**M0WVS8 Uncharacterized protein in Hordeum vulgare**

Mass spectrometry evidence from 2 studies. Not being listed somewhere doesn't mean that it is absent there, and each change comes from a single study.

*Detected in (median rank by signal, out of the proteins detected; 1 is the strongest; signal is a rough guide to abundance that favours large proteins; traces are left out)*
root [rank 990 of 1900 (1 study)]
shoot [rank 1100 of 1800 (1 study)]
root tip [rank 1900 of 3900 (1 study)]